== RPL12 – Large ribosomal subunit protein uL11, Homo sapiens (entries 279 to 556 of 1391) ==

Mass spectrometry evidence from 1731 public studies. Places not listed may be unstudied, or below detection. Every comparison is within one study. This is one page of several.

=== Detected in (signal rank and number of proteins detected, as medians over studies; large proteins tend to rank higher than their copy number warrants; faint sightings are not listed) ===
bone marrow mesenchymal stem cells — no. 190 of 4000 (3 studies, 44 to 640)
bone marrow mesenchymal progenitor cells — no. 180 of 3500 (1 study)
thyroid gland — no. 190 of 4000 (3 studies, 150 to 230)
MNT-1 cells — no. 230 of 5800 (2 studies, 120 to 340)
AMO-1 cells — no. 190 of 3900 (2 studies, 180 to 200)
KGN cells — no. 200 of 4100 (3 studies, 110 to 240)
Hs 766T cells — no. 150 of 2400 (2 studies)
U-937 cells — no. 220 of 4900 (7 studies, 95 to 580)
kidney organoids — no. 190 of 3800 (2 studies, 170 to 210)
LOUCY cells — no. 190 of 3600 (1 study)
451Lu cells — no. 200 of 4000 (1 study)
fibroblasts — no. 240 of 5700 (6 studies, 100 to 940)
MKN cells — no. 150 of 2200 (1 study)
cytotrophoblast progenitor cells — no. 170 of 2900 (1 study)
memory T cells — no. 240 of 5500 (1 study)
H226 cells — no. 180 of 3100 (1 study)
epidermis of skin equivalent — no. 190 of 3700 (1 study)
HGEK-16 gingival keratinocytes (Homo sapiens with Aggregatibacter actinomycetemcomitans) — no. 180 of 3300 (1 study)
neural progenitor cells — no. 240 of 5700 (5 studies, 130 to 490)
NUGC cells — no. 150 of 2200 (1 study)
trophectoderm stem cells — no. 180 of 3000 (1 study)
SU.86.86 cells — no. 290 of 7900 (1 study)
Burkitt lymphoma tumor — no. 230 of 4900 (1 study)
astrocytes — no. 200 of 4000 (3 studies, 120 to 320)
KM12 cells — no. 240 of 5500 (2 studies, 86 to 400)
myotubes — no. 160 of 2500 (3 studies, 130 to 480)
SK-HEP-1 cells — no. 200 of 3600 (1 study)
A-498 cells — no. 240 of 5300 (2 studies, 150 to 330)
U251 cells — no. 240 of 5400 (3 studies, 140 to 310)
Calu-3 cells (Homo sapiens with Severe acute respiratory syndrome coronavirus 2) — no. 280 of 7400 (4 studies, 110 to 1500)
H1944 cells — no. 170 of 2700 (1 study)
T24 cells — no. 220 of 4400 (4 studies, 100 to 490)
BT12 cells — no. 160 of 2400 (1 study)
vertebra — no. 250 of 5700 (1 study)
WM239A cells — no. 290 of 7200 (1 study)
A1847 cells — no. 220 of 4400 (1 study)
NCI-H292 cells — no. 150 of 2000 (1 study)
colorectal tumor — no. 220 of 4000 (5 studies, 110 to 660)
Panc 10.05 cells — no. 250 of 5500 (1 study)
Caki-2 cells — no. 160 of 2100 (2 studies)
JHOC-5 cells — no. 280 of 6900 (2 studies, 170 to 390)
HPAC cells — no. 170 of 2400 (3 studies, 150 to 450)
hTERT-BJ-5ta fibroblasts — no. 170 of 2300 (1 study)
NCI-H1975 cells — no. 260 of 5500 (2 studies, 140 to 370)
RPE1 cells — no. 190 of 3000 (6 studies, 110 to 260)
cerebral organoids — no. 250 of 5400 (9 studies, middle half 220 to 340)
bone marrow mesenchymal stromal cells — no. 240 of 4800 (2 studies, 220 to 270)
MUTZ-3 cells — no. 220 of 4200 (1 study)
NCI-H660 cells — no. 340 of 9500 (1 study)
KARPAS-45 cells — no. 200 of 3400 (1 study)
HFE cells — no. 140 of 1700 (1 study)
gingival epithelial cells — no. 120 of 1100 (1 study)
intestinal organoid monolayers (Homo sapiens with microbial community) — no. 280 of 6300 (1 study)
mesenchymal stem cells — no. 240 of 4800 (4 studies, 68 to 840)
SQ20B cells — no. 200 of 3200 (1 study)
1BR3-hTERT cells — no. 300 of 7400 (1 study)
EBC-1 cells — no. 250 of 5000 (2 studies, 90 to 410)
CD4+ CAR-T cells — no. 250 of 5100 (1 study)
UM-UC-3 cells — no. 230 of 4100 (2 studies, 170 to 280)
SCC61 cells — no. 200 of 3300 (1 study)
low-grade serous ovarian carcinoma cell lines — no. 260 of 5500 (1 study)
CFPAC-1 cells — no. 170 of 2200 (2 studies, 160 to 170)
U-87 MG cells — no. 260 of 5200 (4 studies, 130 to 720)
pancreatic ductal adenocarcinoma cells — no. 140 of 1400 (1 study)
MDA-MB-436 cells — no. 150 of 1600 (1 study)
patient-derived tumoroids — no. 290 of 6600 (1 study)
Caki-1 cells — no. 170 of 2200 (3 studies, 110 to 320)
CD34+ bone marrow cells — no. 230 of 4100 (1 study)
chronic lymphocytic leukemia cells — no. 230 of 3800 (3 studies, 59 to 270)
nasal epithelium ALI culture (Homo sapiens with Severe acute respiratory syndrome coronavirus 2) — no. 240 of 4300 (1 study)
Purkinje cells — no. 210 of 3400 (1 study)
THP-1 cells — no. 240 of 4400 (20 studies, middle half 140 to 340)
pancreatic duct-like organoids — no. 260 of 5200 (2 studies, 210 to 320)
ReN-derived astrocytes — no. 180 of 2300 (1 study)
NT2-D1 cells — no. 260 of 4800 (1 study)
pancreatic tumor epithelium — no. 210 of 3200 (1 study)
gingival fibroblasts (Homo sapiens with Human alphaherpesvirus 1) — no. 270 of 5200 (1 study)
pancreatic stellate cells — no. 190 of 2600 (2 studies, 120 to 260)
Expi293F cells — no. 220 of 3400 (1 study)
KYSE-270 cells — no. 340 of 8300 (1 study)
anterior lens capsule — no. 280 of 5500 (1 study)
DKFZ-BT66 cells — no. 280 of 5700 (1 study)
frontal lobe — no. 200 of 3000 (1 study)
pericytes — no. 300 of 6500 (1 study)
ALL-SIL cells — no. 220 of 3300 (1 study)
iPSC-derived astrocytes — no. 310 of 6800 (4 studies, 130 to 540)
H1975 cells — no. 210 of 3000 (1 study)
HFF-1 cells (Homo sapiens with Monkeypox virus) — no. 210 of 3000 (1 study)
cultured cancer cells — no. 350 of 8300 (1 study)
MDA-MB-231 cells — no. 250 of 4100 (40 studies, middle half 150 to 410)
naive T cells — no. 280 of 5400 (1 study)
breast cell lines — no. 190 of 2300 (1 study)
jejunal mucosa — no. 310 of 6400 (1 study)
CD34+ hematopoietic stem/progenitor cells — no. 320 of 7000 (1 study)
pancreatic neuroendocrine neoplasm — no. 320 of 7000 (1 study)
LN-18 cells — no. 180 of 2300 (1 study)
endometrium — no. 240 of 4000 (1 study)
brainstem organoids — no. 210 of 3000 (1 study)
Capan-2 cells — no. 190 of 2400 (3 studies, 150 to 260)
nasal epithelium ALI culture — no. 260 of 4300 (1 study)
adipose-derived stem cells — no. 220 of 3100 (1 study)
hepatic stellate cells — no. 310 of 6400 (1 study)
liver sinusoidal endothelial cells — no. 320 of 6800 (1 study)
SK-N-BE(2) cells (Homo sapiens with Human alphaherpesvirus 3) — no. 290 of 5600 (1 study)
H4 neuroglioma cells — no. 230 of 3500 (1 study)
Ewing sarcoma xenograft tumors (Homo sapiens with Mus musculus) — no. 290 of 5600 (1 study)
SeAx cells — no. 230 of 3500 (1 study)
H1792 cells — no. 210 of 2900 (1 study)
ES-2 cells — no. 270 of 4800 (1 study)
ovarian tumor — no. 340 of 7300 (3 studies, 130 to 440)
iPSC-derived midbrain dopaminergic neurons — no. 330 of 6800 (2 studies, 170 to 490)
THP-1 macrophages — no. 250 of 4000 (10 studies, middle half 240 to 410)
HCT-15 cells — no. 310 of 5900 (2 studies, 58 to 550)
articular cartilage — no. 250 of 3800 (2 studies, 220 to 280)
T cells — no. 240 of 3700 (7 studies, 71 to 480)
adrenal gland — no. 320 of 6300 (3 studies, 290 to 1300)
OKF6/TERT1 cells — no. 260 of 4100 (1 study)
distal colon — no. 160 of 1600 (1 study)
92-1 cells — no. 220 of 2900 (1 study)
Caco-2 cells (Homo sapiens with Severe acute respiratory syndrome coronavirus 2) — no. 290 of 5100 (4 studies, 160 to 620)
HEK293T cells (Homo sapiens with Severe acute respiratory syndrome coronavirus 2) — no. 300 of 5200 (1 study)
SU-DIPGXIII cells — no. 210 of 2600 (1 study)
iPSC-derived podocytes — no. 240 of 3400 (1 study)
SKOV3-IP1 cells — no. 330 of 6300 (1 study)
THP-1 cells (Homo sapiens with Semliki Forest virus) — no. 290 of 4900 (1 study)
A549 cells (Homo sapiens with Influenza B virus) — no. 300 of 5300 (1 study)
lung tumor — no. 290 of 4700 (5 studies, 130 to 850)
patient-derived glioblastoma cells — no. 270 of 4100 (1 study)
SK-N-SH cells (Homo sapiens with Severe acute respiratory syndrome coronavirus 2) — no. 280 of 4600 (1 study)
proximal colon — no. 160 of 1600 (1 study)
CD4+ T cells — no. 300 of 5200 (4 studies, 75 to 440)
HaCaT cells — no. 200 of 2300 (10 studies, middle half 140 to 290)
articular chondrocytes — no. 270 of 4000 (2 studies, 260 to 280)
2102Ep cells — no. 240 of 3200 (1 study)
differentiated neurons — no. 240 of 3200 (1 study)
SCC-25 cells — no. 240 of 3300 (1 study)
bone marrow plasma cells — no. 300 of 4900 (2 studies, 130 to 470)
limbal epithelial stem cells — no. 270 of 4100 (1 study)
Merkel cell carcinoma xenograft tumor (Homo sapiens with Mus musculus) — no. 440 of 11000 (1 study)
iPSC-derived cardiomyocytes — no. 290 of 4600 (8 studies, middle half 170 to 400)
valve interstitial cells — no. 370 of 7600 (1 study)
kidney tubular epithelial cells — no. 410 of 9200 (1 study)
SK-N-SH cells (Homo sapiens with West Nile virus) — no. 240 of 3200 (1 study)
bone marrow stromal stem cells — no. 260 of 3700 (1 study)
pheochromocytoma cells — no. 260 of 3600 (1 study)
SK-N-SH cells (Homo sapiens with Japanese encephalitis virus) — no. 240 of 3200 (1 study)
pluripotent stem cell-derived neurons — no. 280 of 4100 (1 study)
pancreatic islets — no. 300 of 4700 (3 studies, 200 to 320)
C3A cells — no. 260 of 3400 (1 study)
PC-3 and PC-3M cells — no. 220 of 2600 (1 study)
bronchial epithelial cells (Homo sapiens with Severe acute respiratory syndrome coronavirus 2) — no. 320 of 5400 (1 study)
cardiac fibroblasts — no. 250 of 3200 (2 studies, 220 to 270)
H1688 cells — no. 200 of 2200 (1 study)
iPSC-derived macrophages — no. 290 of 4500 (4 studies, 120 to 440)
granulosa cells — no. 280 of 4000 (4 studies, 180 to 340)
pericytes (Homo sapiens with Human immunodeficiency virus 1 with Severe acute respiratory syndrome coronavirus 2) — no. 360 of 6500 (1 study)
HaCaT cells (Homo sapiens with Human alphaherpesvirus 1) — no. 340 of 5800 (1 study)
SW1990 cells — no. 370 of 7000 (1 study)
WaGa cells (Homo sapiens with Merkel cell polyomavirus) — no. 290 of 4200 (1 study)
jejunal enterocytes — no. 350 of 6200 (1 study)
breast tumor — no. 250 of 3200 (9 studies, middle half 200 to 320)
bronchial epithelial cells (Homo sapiens with Severe acute respiratory syndrome-related coronavirus) — no. 330 of 5400 (1 study)
exocrine pancreas parenchyma — no. 220 of 2500 (1 study)
kidney tubules — no. 320 of 5000 (1 study)
ARPE-19 cells — no. 360 of 6600 (2 studies, 100 to 620)
WM-266-4 cells — no. 220 of 2500 (1 study)
HSC-6 cells — no. 260 of 3200 (1 study)
HSMM-C3 cells — no. 290 of 4100 (1 study)
U2OS cells — no. 310 of 4800 (20 studies, middle half 110 to 500)
fibroblasts (Homo sapiens with Human betaherpesvirus 5) — no. 370 of 6900 (1 study)
astrocytes (Homo sapiens with Severe acute respiratory syndrome coronavirus 2) — no. 340 of 5600 (1 study)
placenta barrier model — no. 380 of 7000 (1 study)
786-O cells — no. 200 of 1900 (2 studies, 160 to 230)
A549 cells (Homo sapiens with Influenza A virus) — no. 380 of 7100 (4 studies, 170 to 660)
induced hepatocytes — no. 340 of 5900 (1 study)
1411H cells — no. 210 of 2100 (1 study)
A549 cells (Homo sapiens with Severe acute respiratory syndrome coronavirus 2) — no. 290 of 4100 (4 studies, 140 to 850)
pericytes (Homo sapiens with Severe acute respiratory syndrome coronavirus 2) — no. 370 of 6500 (1 study)
hCMEC/D3 cells — no. 340 of 5500 (2 studies, 100 to 570)
metastatic tumor — no. 210 of 2100 (1 study)
astrocytes (Homo sapiens with Human immunodeficiency virus 1 with Severe acute respiratory syndrome coronavirus 2) — no. 340 of 5600 (1 study)
MKL-1 cells (Homo sapiens with Merkel cell polyomavirus) — no. 290 of 3900 (1 study)
peripheral blood leukemia cells — no. 350 of 5600 (3 studies, 350 to 440)
NIH:OVCAR-3 cells — no. 320 of 4900 (1 study)
bone marrow stromal cells — no. 250 of 2800 (2 studies, 190 to 300)
skeletal muscle organoids — no. 140 of 920 (1 study)
SNU-C5 cells (Homo sapiens with Escherichia coli) — no. 450 of 9100 (1 study)
lymph node — no. 210 of 2000 (1 study)
melanoma tumor — no. 250 of 2700 (1 study)
monocyte-derived mature dendritic cells — no. 300 of 3900 (1 study)
endometrial organoids — no. 150 of 1100 (1 study)
conventional CD4+ T cells — no. 260 of 3000 (1 study)
SK-N-SH cells — no. 280 of 3300 (1 study)
LUHMES cells — no. 330 of 4700 (2 studies, 100 to 550)
RD cells (Homo sapiens with Enterovirus A71) — no. 250 of 2600 (1 study)
colorectal cancer organoids — no. 330 of 4600 (4 studies, 250 to 1100)
mature scar — no. 180 of 1400 (1 study)
double-positive cells — no. 370 of 5800 (1 study)
dermal lymphatic endothelial cells — no. 330 of 4600 (1 study)
RH36 cells — no. 320 of 4300 (1 study)
SNU-C5 cells — no. 440 of 8000 (1 study)
testicular peritubular cells — no. 250 of 2600 (2 studies, 240 to 260)
IGROV1 cells — no. 360 of 5200 (1 study)
SET-2 cells — no. 380 of 5900 (1 study)
naive pluripotent stem cells — no. 330 of 4300 (1 study)
thoracic aorta — no. 420 of 6800 (1 study)
MCF7 and T47D cells — no. 440 of 7400 (1 study)
VCaP cells — no. 400 of 6300 (2 studies, 210 to 600)
teratoma — no. 300 of 3400 (1 study)
UPMM3 cells — no. 290 of 3200 (1 study)
CD3+ T cells — no. 280 of 3100 (1 study)
SNU-475 cells — no. 160 of 1000 (1 study)
neurons — no. 390 of 5800 (1 study)
ileum — no. 310 of 3500 (1 study)
SK-BR-3 cells — no. 380 of 5600 (3 studies, 130 to 490)
cardiac microtissue — no. 300 of 3300 (1 study)
HFF-1 cells (Homo sapiens with Human betaherpesvirus 5) — no. 370 of 5100 (1 study)
AC16 cells (Homo sapiens with Severe acute respiratory syndrome coronavirus 2) — no. 340 of 4400 (1 study)
olfactory mucosa — no. 300 of 3300 (1 study)
bile duct — no. 270 of 2800 (2 studies, 240 to 300)
C-33 A cells — no. 190 of 1400 (1 study)
esophageal epithelium — no. 260 of 2500 (1 study)
duodenum — no. 190 of 1300 (2 studies, 180 to 200)
fibroblasts (Homo sapiens with human cytomegalovirus) — no. 420 of 6600 (1 study)
stem cell-derived cardiomyocyte aggregates — no. 330 of 4000 (1 study)
UMRC-2 cells — no. 260 of 2400 (1 study)
U1 cells (Homo sapiens with Human immunodeficiency virus 1) — no. 420 of 6400 (1 study)
coronary artery smooth muscle cells — no. 320 of 3600 (2 studies, 310 to 330)
MDA-MB-231-LM2 cells — no. 400 of 5600 (1 study)
UPMD2 cells — no. 300 of 3200 (1 study)
tumor-associated macrophages — no. 370 of 4700 (2 studies, 280 to 450)
bone marrow reticulocytes — no. 230 of 1700 (1 study)
mature monocyte-derived dendritic cells — no. 330 of 3800 (1 study)
GAMG cells — no. 450 of 7000 (2 studies, 190 to 710)
menstrual blood-derived mesenchymal stem cells — no. 190 of 1300 (1 study)
intermediate monocytes — no. 350 of 4100 (1 study)
MDA-MB-415 cells — no. 340 of 4000 (1 study)
podocytes — no. 280 of 2700 (2 studies, 230 to 330)
Huh7 cells (Homo sapiens with Dengue virus) — no. 230 of 1800 (1 study)
TT cells — no. 490 of 8100 (1 study)
Huh7 cells (Homo sapiens with Poliovirus) — no. 230 of 1800 (1 study)
WM989-A6-G3 cells — no. 93 of 280 (1 study)
ventricular zone — no. 280 of 2600 (1 study)
differentiated neural progenitor cells — no. 430 of 5900 (1 study)
SK-MEL-239 cells — no. 380 of 4700 (1 study)
Ewing sarcoma cells — no. 480 of 7300 (1 study)
SUIT-2.028 cells — no. 230 of 1700 (1 study)
peripheral blood AML blasts — no. 410 of 5500 (1 study)
regulatory T cells — no. 310 of 3100 (1 study)
PNT1A cells — no. 410 of 5300 (1 study)
C-28/I2 cells — no. 340 of 3800 (1 study)
tonsil — no. 330 of 3600 (2 studies, 250 to 420)
activated CD4+ T cells — no. 330 of 3400 (1 study)
RT-112 cells — no. 280 of 2600 (2 studies, 180 to 380)
hepatic progenitor cells — no. 320 of 3400 (1 study)
SiHa cells — no. 210 of 1400 (1 study)
tumor — no. 440 of 6200 (1 study)
K029A cells — no. 460 of 6600 (1 study)
medial ganglionic eminence — no. 160 of 760 (1 study)
foreskin fibroblasts — no. 310 of 3000 (3 studies, 260 to 1200)
A673 cells — no. 430 of 5900 (2 studies, 170 to 700)
bone marrow leukemic blasts — no. 270 of 2200 (1 study)
Huh1 cells — no. 440 of 5900 (2 studies, 82 to 790)
myoblasts (Homo sapiens with Zika virus) — no. 330 of 3300 (1 study)
RERF-LC-KJ cells — no. 330 of 3300 (1 study)
Huh7 cells (Homo sapiens with Zika virus) — no. 240 of 1800 (1 study)
MDA-MB-468 cells — no. 430 of 5600 (5 studies, 120 to 530)
SK-OV-3 cells — no. 340 of 3400 (6 studies, 93 to 500)
CD8+ T cells — no. 280 of 2400 (4 studies, 130 to 340)
peripheral blood leukocytes — no. 370 of 4100 (1 study)
induced neurons — no. 440 of 5900 (5 studies, 160 to 1900)
cardiac organoids — no. 420 of 5200 (2 studies, 400 to 440)
ovary — no. 350 of 3600 (2 studies, 270 to 420)
lung — no. 320 of 3100 (11 studies, middle half 280 to 330)
naive B cells — no. 330 of 3300 (2 studies, 260 to 410)
dermal microvascular endothelial cells — no. 480 of 6700 (2 studies, 140 to 810)
HK-2 cells (Homo sapiens with Severe acute respiratory syndrome coronavirus 2) — no. 380 of 4300 (1 study)
cerebellar white matter — no. 180 of 890 (1 study)